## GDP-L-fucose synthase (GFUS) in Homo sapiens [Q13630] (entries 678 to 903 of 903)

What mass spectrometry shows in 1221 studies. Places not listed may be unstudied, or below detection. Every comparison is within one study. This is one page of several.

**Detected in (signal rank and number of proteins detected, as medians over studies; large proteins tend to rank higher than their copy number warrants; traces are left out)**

• heart  no. 2600 of 4300 (2 studies, 2400 to 2700)
• patient-derived glioblastoma cells  no. 2500 of 4100 (1 study)
• stem cell-derived islets  no. 2700 of 4700 (1 study)
• T-REx-293 cells  no. 3300 of 7100 (2 studies, 2800 to 3900)
• naive pluripotent stem cells  no. 2600 of 4300 (1 study)
• PEER cells  no. 2300 of 3400 (1 study)
• temporal cortex  no. 2800 of 4800 (2 studies, 2600 to 3000)
• CD34+ bone marrow cells  no. 2600 of 4100 (1 study)
• occipital artery  no. 2600 of 4200 (1 study)
• Expi293F cells  no. 2400 of 3400 (1 study)
• monocyte-derived mature dendritic cells (Homo sapiens with Human alphaherpesvirus 1)  no. 2500 of 3900 (1 study)
• A549 cells (Homo sapiens with Human adenovirus C serotype 5)  no. 3100 of 5600 (1 study)
• mature monocyte-derived dendritic cells (Homo sapiens with human herpesvirus 1)  no. 2500 of 3800 (1 study)
• urothelial tumor cells  no. 2500 of 3700 (1 study)
• right atrium  no. 3000 of 5200 (2 studies, 2700 to 3300)
• Ishikawa cells  no. 3000 of 5400 (2 studies, 1600 to 4400)
• Caco-2 cells (Homo sapiens with Severe acute respiratory syndrome coronavirus 2)  no. 3000 of 5200 (3 studies, 2400 to 3100)
• Huh7 cells (Homo sapiens with Severe acute respiratory syndrome coronavirus 2)  no. 3200 of 5900 (2 studies, 2500 to 3900)
• iPSC-derived neuronal cells  no. 3700 of 7600 (1 study)
• Flp-In 293 cells  no. 3700 of 7700 (1 study)
• monocyte-derived mature dendritic cells  no. 2600 of 3900 (1 study)
• ML-2 cells  no. 3200 of 5800 (1 study)
• mature monocyte-derived dendritic cells  no. 2600 of 3800 (1 study)
• embryoid bodies  no. 3600 of 7200 (1 study)
• hepatic stellate cells  no. 3400 of 6400 (1 study)
• monocyte-derived mature dendritic cells (Homo sapiens with Human alphaherpesvirus 2)  no. 2700 of 3900 (1 study)
• QBI-293 cells  no. 3600 of 7000 (1 study)
• mesangial cells  no. 3700 of 6800 (1 study)
• HEL92.1.7 cells  no. 3400 of 5800 (1 study)
• OV81.2 cells  no. 3800 of 7200 (1 study)
• liver sinusoidal endothelial cells  no. 3800 of 6800 (1 study)
• 1BR3-hTERT cells  no. 4000 of 7400 (1 study)
• OCI-Ly1 cells  no. 4200 of 7900 (1 study)
• HLE-B3 cells  no. 3200 of 4600 (1 study)
• testis  no. 3600 of 5700 (1 study)
• interventricular septum  no. 3600 of 5400 (1 study)
• Huh7 cells (Homo sapiens with MERS coronavirus)  no. 4200 of 6900 (1 study)
• Ewing sarcoma cells  no. 4400 of 7300 (1 study)
• induced hepatocytes  no. 4000 of 5900 (1 study)
• synovial membrane  no. 4400 of 7000 (1 study)
• Flp-In T-REx 293 cells  no. 4800 of 8300 (1 study)
• NCI-H929 cells  no. 4900 of 8500 (1 study)
• cancer cell lines  no. 4600 of 6900 (2 studies, 4400 to 4700)
• iPSC-derived midbrain progenitor cells  no. 4500 of 6700 (1 study)
• Mast97 cells  no. 5400 of 8700 (1 study)

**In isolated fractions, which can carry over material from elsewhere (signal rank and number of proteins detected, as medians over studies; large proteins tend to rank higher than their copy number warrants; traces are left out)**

• blood, depleted of abundant proteins  no. 130 of 710 (1 study)
• AGS cells, extracellular vesicles (Homo sapiens with Helicobacter pylori)  no. 220 of 1600 (1 study)
• AGS cells, extracellular vesicles  no. 220 of 1400 (1 study)
• MCF7 cells, cytosol  no. 200 of 810 (1 study)
• RKO cells, culture medium  no. 330 of 2200 (1 study)
• breast adipose tissue, extracellular vesicles  no. 390 of 2300 (1 study)
• seminal plasma, extracellular vesicles  no. 400 of 2200 (1 study)
• LS1034 cells, culture medium  no. 660 of 5700 (1 study)
• BEAS-2B cells, cytoplasm  no. 590 of 3800 (1 study)
• MCF10A cells, extracellular vesicles  no. 440 of 2100 (1 study)
• red blood cells, membranes  no. 320 of 1100 (1 study)
• stomach, ultrafiltrate below 10 kDa  no. 420 of 1700 (1 study)
• nasal epithelial cells, mucus  no. 720 of 4000 (1 study)
• LNCaP cells, extracellular vesicles  no. 720 of 3800 (1 study)
• HEK293F cells, cytosol  no. 650 of 2900 (1 study)
• bronchial epithelial cells, mucus  no. 760 of 4000 (1 study)
• SW480 cells, culture medium  no. 880 of 5100 (1 study)
• mesenchymal stromal cells, extracellular vesicles  no. 590 of 2200 (1 study)
• pancreatic ductal adenocarcinoma cells, secretome  no. 720 of 3100 (1 study)
• aorta, heparin cation exchange peak  no. 560 of 1900 (1 study)
• engineered vascular tissue, ECM-enriched extract (guanidine)  no. 1200 of 7800 (1 study)
• U937 cells, culture medium  no. 620 of 2100 (1 study)
• MEG-01 cells, secretome  no. 670 of 2300 (1 study)
• PC-3 cells, extracellular vesicles  no. 860 of 3600 (1 study)
• engineered vascular tissue, soluble extract  no. 1300 of 8100 (1 study)
• retina, lysis buffer extract  no. 1000 of 4400 (1 study)
• U2OS cells, mitochondria-enriched membranes  no. 1000 of 3900 (1 study)
• Jurkat cells, extracellular vesicles  no. 1100 of 4100 (2 studies, 820 to 1300)
• fibroblasts, cytosol (Homo sapiens with Murine respirovirus)  no. 1300 of 5900 (1 study)
• vascular smooth muscle cells, extracellular vesicles  no. 1100 of 3900 (1 study)
• MDA-MB-231 cells, cytosol  no. 1100 of 4200 (1 study)
• fibroblasts, cytosol  no. 1400 of 6100 (1 study)
• HEK293F cells, cytoplasm  no. 1500 of 5700 (1 study)
• retina, RIPA buffer extract  no. 1400 of 4600 (1 study)
• IMR-90 cells, soluble fraction  no. 1700 of 7100 (1 study)
• foreskin fibroblasts, cytoplasm  no. 1600 of 5900 (1 study)

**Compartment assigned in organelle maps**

• cytosol  U2OS cells, HEK293 cells, SGBS adipocytes, SGBS preadipocytes, THP-1 cells, iNeurons, iPSC-CMs, CFBE41o- cells, A549 cells

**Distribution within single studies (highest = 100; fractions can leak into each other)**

• prostate cancer cell lines 100, pleura cancer cell lines 91, kidney cancer cell lines 91, breast cancer cell lines 91, down to central nervous system cancer cell lines 30
• HCC1937 cells 100, HCC1187 cells 92, HCC70 cells 81, SK-BR-3 cells 69, down to LCC2 cells 50
• HCC1143 cells 100, BT-20 cells 94, HCC1419 cells 87, T47D cells 85, down to SUM149PT cells 51
• MDA-MB-453 cells 100, SUM185PE cells 92, HCC1937 cells 74, HCC2157 cells 68, down to MDA-MB-468 cells 46
• SCC61 cells 100, JSQ-3 cells 89, SQ20B cells 23
• HT-29 cells 100, RKO cells 61, induced pluripotent stem cells 49
• A-498 cells 100, Caki-1 cells 31, ACHN cells 30, Caki-2 cells 28, down to ECRF24 cells 20
• KG-1 cells 100, U-937 cells 57, MOLM-13 cells 54, MV4-11 cells 47, down to HEL92.1.7 cells 14
• SH-4 cells 100, SK-MEL-1 cells 76, A375 cells 52, RPMI-7951 cells 35, down to SK-MEL-3 cells 26
• TALL-104 cells 100, MHH-CALL-4 cells 82, COG-LL-394h cells 81, NALM-16 cells 67, down to CCRF-CEM cells 29
• TT cells 100, SU.86.86 cells 39, KYSE-270 cells 30, COR-L24 cells 28
• NUGC cells 100, MKN cells 46
• CAL-33 cells 100, SK-N-AS cells 89, Jurkat cells 50, HEK293T cells 24
• white adipose tissue 100, stromal vascular fraction 89, adipocytes 34
• U2OS cells 100, HCT116 cells 66, RPE1 cells 61, HEK293T cells 25
• SNU-182 cells 100, PH5CH hepatocytes 80, Hep3B cells 75, Huh7 cells 68, down to HuH-1 cells 24
• MCF7 cells 100, A431 cells 81, SK-MEL-147 cells 80, BLM cells 79, down to LPS141 cells 37
• AsPC-1 cells 100, SW1990 cells 95, HPAC cells 93, Panc 10.05 cells 75, down to PANC-1 cells 21
• RKO cells 100, U2OS cells 72, MCF7 cells 61, LNCaP cells 38, down to GAMG cells 8
• SNU-182 cells 100, PH5CM-LTb1 cells 82, PH5CH cells 80, Hep3B cells 75, down to HuH-1 cells 24
• KURAMOCHI cells 100, NIH:OVCAR-3 cells 64, OVSAHO cells 38, JHOC-5 cells 33, down to IGROV1 cells 12
• red blood cells 100, reticulocytes 57, bone marrow reticulocytes 22
• fractions of neural stem cells: cytosol 100, whole 82, nucleus 22
• MCF10A cells 100, BT-549 cells 45, MDA-MB-231 cells 31
• fractions of aorta: heparin cation exchange peak 100, anion exchange late peak 66, whole extract 21
• fractions of MDA-MB-231 cells: small extracellular vesicles 100, large extracellular vesicles 50, motile vesicles 33, blebbisomes 29

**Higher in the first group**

• 22Rv1 prostate cancer cells vs benign RWPE-1 cells, both in MEM, in human 22Rv1 prostate cancer cells vs human RWPE-1 benign prostate epithelial cells: 1.7x (n=3)
• actinomycin D + nutlin-3a vs untreated, in human A549 lung carcinoma cells (lysate): 1.8x (n=3)
• Crohn's disease affected area vs control, in ascending colon biopsies from pediatric patients: 2.7x (n=32)
• ulcerative colitis affected area vs control, in ascending colon biopsies from pediatric patients: 2.1x (n=30)
• triple-negative breast tumor vs matched adjacent non-tumor tissue, in surgically resected breast tissue from patients with triple-negative breast cancer: 2.8x (n=9)
• SARS-CoV-2 infection (24 h) vs mock, in human Calu-3 cells: 2.2x (n=3)
• 0.1% blood spike-in vs no blood, in cerebrospinal fluid from human donors: 16x (n=4)
• 1% blood spike-in vs no blood, in cerebrospinal fluid from human donors: 170x (n=4)
• subarachnoid hemorrhage vs control, in cerebrospinal fluid from human patients: 2.3x (n=4)
• polychromatophilic stage vs late basophilic stage, in FACS-sorted erythroid cells from in vitro differentiation of human CD34+ hematopoietic stem and progenitor cells: 1.6x (n=4)
• orthochromatic stage vs polychromatophilic stage, in FACS-sorted erythroid cells from in vitro differentiation of human CD34+ hematopoietic stem and progenitor cells: 1.7x (n=4)
• invasive carcinoma vs FOXJ1-negative epithelium, in laser-microdissected epithelial cells from human fallopian tube lesions and high-grade serous carcinoma: 2.4x (n=6)
• COX6B1 knockout vs wild type, in human HEK293 cells: 1.9x (n=3)
• MG132 vs DMSO in cysteine-free medium, in human HEK293T cells: 2x (n=4)
• day 11 vs day 7 of culture, in human hematopoietic stem cells cultured ex vivo: 2.1x (n=4)
• HNF4A DNA-binding domain deletion vs wild type, at day 16, in immature hepatocytes (day 16 of differentiation) derived from human embryonic stem cells: 1.9x (n=4)
• ionizing radiation-induced senescence vs proliferating cells, in human hTERT RPE-1 retinal pigment epithelial cells: 2.4x (n=4)
• day 7 vs day 0 of differentiation, in human imBMEP-A immortalized bone marrow erythroid progenitor cells: 2x (n=8)
• Crohn's disease vs healthy control, in intestinal biopsies (ileum or colon) from newly diagnosed, treatment-naive patients and healthy controls: 1.8x (n=67)
• apical-out suspension culture vs Matrigel culture, both in differentiation medium for 6 days, in human jejunal enteroids derived from adult stem cells: 1.5x (n=4)
• chronic BRAF-inhibitor resistant vs parental, both DMSO-treated, in human K029A melanoma cells: 1.5x (n=3)
• ATP6V1E1 knockdown vs non-targeting control, in lysosomes isolated by Lyso-IP from human K562 CRISPRi cells (total lysosomal extract): 1.4x (n=3)
• imatinib-resistant ImR vs parental K562, both drug-free, in human K562 chronic myeloid leukemia cells and their imatinib-resistant derivative ImR: 1.3x (n=4)
• LIN28A shRNA knockdown vs scrambled shRNA, in human imatinib-resistant ImR K562 cells transduced with shRNA: 1.4x (n=3)
• day 34 vs day 22 of differentiation, in kidney organoids differentiated from human induced pluripotent stem cells: 1.5x (n=3)
• day 15 of differentiation vs day 0, wild type, in human LUHMES cells differentiated towards neurons in culture: 1.6x (n=3)
• fibrotic honeycomb airways vs non-fibrotic control airways, in airway cells laser-microdissected from human lung tissue sections: 1.6x (n=6)
• fibrotic honeycomb airways vs fibrotic uninvolved airways, in airway cells laser-microdissected from human lung tissue sections: 1.7x (n=10)
• TGF-β1 (10 days) vs untreated, in human MCF10A cells: 1.5x (n=2)
• palbociclib (7 days) vs DMSO, in serum-containing medium, in human MDA-MB-231 breast cancer cells: 1.7x (n=2)
• palbociclib (7 days) vs DMSO, serum-free medium for the last 24 h, in human MDA-MB-231 breast cancer cells: 1.8x (n=3)
• palbociclib (7 days) vs DMSO, in serum-free culture medium of human MDA-MB-231 breast cancer cells: 1.6x (n=3)
• day 10 vs day 1 of differentiation, with IGF1, in primary human myotubes differentiated in culture from skeletal muscle myoblasts in serum-free medium: 1.6x (n=4)
• JWJ-01-306 (5 days) vs DMSO, in human pancreatic ductal adenocarcinoma cells: 1.6x (n=3)
• long-term zinc treatment vs untreated, in human PC-3 prostate cancer cells: 1.5x (n=3)
• PC3 prostate cancer cells vs benign RWPE-1 cells, both in MEM, in human PC3 prostate cancer cells vs human RWPE-1 benign prostate epithelial cells: 4.8x (n=3)
• signet ring carcinoma cells vs non-cancerous epithelial cells, in laser-microdissected cells from formalin-fixed prostate tissue of a patient with signet ring cell carcinoma: 2.2x (n=3)
• ZNF217 knockout vs wild type, in human RC-K8 lymphoma cell clones: 1.4x (n=4)
• erythrocytes vs circulating reticulocytes, in human erythrocytes isolated from peripheral blood vs human circulating reticulocytes isolated from peripheral blood: 1.8x (n=4)
• day 18 vs day 0 of neuronal induction, 2D culture, in human ReNcell neural stem cells differentiated into neurons: 1.5x (n=2)
• palbociclib alone (enlarged) vs palbociclib plus Torin1 for 6 days, in human RPE1 cells arrested in G1 with palbociclib: 1.4x (n=3)
• periprosthetic joint infection vs non-infectious arthroplasty failure, in sonicate fluid from arthroplasty components removed at revision surgery from people: 2.6x (n=24)
• miR-497-5p mimic vs negative control mimic, in human SW480 colorectal cancer cells: 1.6x (n=3)
• Sjögren's syndrome dry eye vs healthy subjects, in tear fluid collected on Schirmer strips from human adults: 1.8x (n=6)
• semantic dementia vs non-demented controls, in laser-microdissected grey matter of temporal cortex from human post-mortem brain: 1.6x (n=22)
• reconditioning with whole blood vs decellularized, in tissue-engineered human veins: 4.9x (n=15)
• etoposide-resistant WERI-ETOR vs parental WERI-RB1, in human WERI-RB1 retinoblastoma cells: 1.9x (n=5)

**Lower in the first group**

• EBV infection (4 days) vs uninfected, in primary B cells isolated from human peripheral blood and cultured: 1.4x (n=3)
• EBV infection (7 days) vs uninfected, in primary B cells isolated from human peripheral blood and cultured: 1.7x (n=3)
• EBV infection (14 days) vs uninfected, in primary B cells isolated from human peripheral blood and cultured: 1.8x (n=3)
• EBV infection (28 days) vs uninfected, in primary B cells isolated from human peripheral blood and cultured: 1.8x (n=3)
• adipogenic differentiation (14 days) vs undifferentiated, in human bone marrow-derived mesenchymal stromal cells expanded in culture: 2x (n=5)
• bone marrow (immature) reticulocytes vs circulating reticulocytes, in human bone marrow reticulocytes vs human circulating reticulocytes isolated from peripheral blood: 2.4x (n=4)
• BT-549 triple-negative breast cancer cells vs non-tumorigenic MCF-10A cells, in human BT-549 breast cancer cells vs human MCF-10A breast epithelial cells: 2.1x (n=9)
• 3D culture vs 2D culture, in human C3A hepatocellular carcinoma cells: 1.5x (n=3)
• auranofin vs untreated control, in human HCT116 colorectal carcinoma cells: 1.5x (n=3)
• chronic heat stress 39 °C for 1 day vs 37 °C, wild type, in human HEK293T cells: 1.6x (n=3)
• chronic heat stress 39 °C for 4 days vs 37 °C, wild type, in human HEK293T cells: 2.3x (n=3)
• chronic heat stress 39 °C for 4 days vs 37 °C, Hsp90α knockout, in human HEK293T cells: 1.7x (n=3)
• chronic heat stress 39 °C for 4 days vs 37 °C, Hsp90β knockout, in human HEK293T cells: 1.8x (n=3)
• 15 µM BI8626 (24 h) vs DMSO vehicle, in human HEK293T cells: quantified only in DMSO control (n=4)
• JMJD5 (KDM8) knockout vs wild type, in human HepG2 cells: 1.7x (n=3)
• HCMV infection (72 h) vs mock, in wild-type cells, in human HFF-1 foreskin fibroblasts: 1.7x (n=4)
• MG132 (from 2 h after infection) vs no MG132, in vaccinia virus infection at 12 h, in human HFFF-TERT fibroblasts: 1.3x (n=3)
• induced hepatocytes vs iPSCs, both control, in induced hepatocytes differentiated from human iPSCs in culture vs human induced pluripotent stem cells: 1.7x (n=5)
• day 3 vs day 0 of doxycycline-induced NGN3 differentiation, in human NGN3-inducible iPSC-derived neurons (NGN3m line) differentiated in culture: 1.8x (n=3)
• day 5 vs day 0 of doxycycline-induced NGN3 differentiation, in human NGN3-inducible iPSC-derived neurons (NGN3m line) differentiated in culture: 2.2x (n=3)
• day 7 of differentiation vs day 0 iPSCs, in human Ff-I01 iPSCs differentiated into hepatocyte-like cells in 2D culture: 1.9x (n=3)
• day 9 of differentiation vs day 0 iPSCs, in human Ff-I01 iPSCs differentiated into hepatocyte-like cells in 2D culture: 2x (n=3)
• day 11 of differentiation vs day 0 iPSCs, in human Ff-I01 iPSCs differentiated into hepatocyte-like cells in 2D culture: 1.9x (n=3)
• day 13 of differentiation vs day 0 iPSCs, in human Ff-I01 iPSCs differentiated into hepatocyte-like cells in 2D culture: 1.8x (n=3)
• day 17 of differentiation vs day 0 iPSCs, in human Ff-I01 iPSCs differentiated into hepatocyte-like cells in 2D culture: 2.6x (n=2)
• bicalutamide-resistant vs parental, in human LNCaP prostate cancer cells grown in 2D culture: 2x (n=3)
• large cell neuroendocrine carcinoma vs adenocarcinoma, in early-stage non-small cell lung cancer tumours: 1.4x (n=10)
• MDA-MB-231 triple-negative breast cancer cells vs non-tumorigenic MCF-10A cells, in human MDA-MB-231 breast cancer cells vs human MCF-10A breast epithelial cells: 3.1x (n=9)
• PMA (96 h) vs untreated, in human MO3.13 oligodendroglial cell line: 1.9x (n=3)
• pancreatoblastoma vs normal, in formalin-fixed paraffin-embedded pancreas tissue from people: 2.6x (n=9)
• pancreatic ductal adenocarcinoma vs normal, in formalin-fixed paraffin-embedded pancreas tissue from people: 1.7x (n=9)
• blood frozen at -80 °C for 21 days vs fresh, ultracentrifuged vesicles, in erythrocyte membrane vesicles from human donor erythrocytes, purified by ultracentrifugation on a citrate cushion: 20x (n=3)
• retinoic acid in 10% FBS for 6 days vs undifferentiated, in human SH-SY5Y neuroblastoma cells: 1.6x (n=3)
• MZ1-resistant vs parental, in human SUM159 breast cancer cells: 1.9x (n=4)
• chronic vs acute stimulation at day 8, in in vitro stimulated primary human T cells: 2.1x (n=3)
• TNF plus cycloheximide (24 h) vs before treatment, in culture supernatant of human THP-1 cells: 1.8x (n=4)
• 2% DMSO vs N2B27 medium without DMSO, in human naive pluripotent stem cells differentiated in 2D culture toward trophectoderm: 1.6x
• olaparib vs DMSO, both ARH3 knockout with 90 min H2O2, in chromatin fraction of human U2OS ARH3 knockout cells: 1.6x (n=4)
• stage T1 grade 2-3 vs stage Ta grade 1 tumours, in urothelial bladder cancer tissue from patients: 86x (n=6)
• stage T2-T3 grade 3 vs stage Ta grade 1 tumours, in urothelial bladder cancer tissue from patients: 27x (n=6)

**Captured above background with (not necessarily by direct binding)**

• Drp1 nanotrap D63 pull-down vs GFP-Trap control, in anti-Drp1 nanotrap and GFP-Trap pull-downs from soluble lysates of human HEK293 cells: quantified only in D63 nanotrap (n=3)

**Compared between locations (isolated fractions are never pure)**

• primary adipocytes vs stromal vascular fraction, in Homo sapiens: 2.6x lower (n=7)
• anion exchange late peak vs protein extract, in guanidine-HCl extracts of thoracic aortic aneurysm tissue from patients: 3.1x higher (n=4)
• heparin cation exchange peak vs protein extract, in guanidine-HCl extracts of thoracic aortic aneurysm tissue from patients: 4.4x higher (n=4)
• blood outgrowth endothelial cells vs umbilical vein endothelial cells, both untreated, in Homo sapiens: 1.7x higher (n=3)
• nucleus vs cytosol, resting cells, in Homo sapiens CD4+ T cells: 5x lower (n=3)
• membrane/organelle fraction vs cytosol, resting cells, in Homo sapiens CD4+ T cells: 3.7x lower (n=3)
• isolated cerebral vessels vs bulk cortical tissue, in cortical brain tissue of healthy adult humans: 4.2x lower (n=4)
• supermeres vs extracellular vesicle pellet, 3D culture, in conditioned medium of human DiFi colorectal cancer cells: 4.1x higher (n=3)
• tumor cell regions vs cancer-associated fibroblast regions, in Homo sapiens: 1.5x higher (n=3)
• nuclear fraction vs cytoplasmic fraction, in Homo sapiens HEK293F cells: 8.6x lower (n=4)
• HLE cells vs PH5CH hepatocytes, in Homo sapiens: 2.4x lower (n=3)
• HT-29 cells vs iPSCs, in Homo sapiens: 2x higher (n=3)
• Huh-7 Lunet hepatoma cells vs HEK293 cells, in Homo sapiens: 1.9x higher (n=4)
• hiPS cells vs HEK293 cells, both carrying inducible KRAB-dCas9, in Homo sapiens: 2.1x higher (n=3)
• KURAMOCHI vs OVSAHO cells, in Homo sapiens: 2.7x higher (n=6)
• KURAMOCHI vs NIHOVCAR3 cells, in Homo sapiens: 1.6x higher (n=6)
• KURAMOCHI vs CAOV3 cells, in Homo sapiens: 4x higher (n=6)
• liver sinusoidal endothelial cells vs hepatocytes, in Homo sapiens: 2.8x lower (n=3)
• MCF-7 vs HEK293 cells, in Homo sapiens: 4.7x higher (n=3)
• MoVes vs small EVs, in extracellular vesicles from human MDA-MB-231 breast cancer cells: 3x lower (n=3)
• monocytes vs CD8+ T cells, in Homo sapiens: 1.9x lower (n=4)
• nucleus vs whole cell input, in human neural stem cells: 3.5x lower (n=4)
• nucleus vs cytosol, in human neural stem cells: 4.5x lower (n=4)
• hSYN1::dTomato+ neurons vs SOX2::EGFP+ progenitors at day 40, in Homo sapiens: 1.4x higher (n=3)
• islets vs exocrine tissue, non-pregnant, in Homo sapiens: 1.7x lower (n=6)
• stroma vs tumor epithelium, in Homo sapiens: 2.2x lower (n=15)
• PC3 vs 22RV1 cells, both vehicle controls in full medium, in Homo sapiens: 3.9x higher (n=2)
• red blood cells vs dermal interstitial fluid, in Homo sapiens: 5.9x higher (n=5)
• skull vs pelvis, in Homo sapiens: 1.6x higher (n=15)
• visceral vs subcutaneous adipose tissue, in Homo sapiens: 2.5x lower (n=32)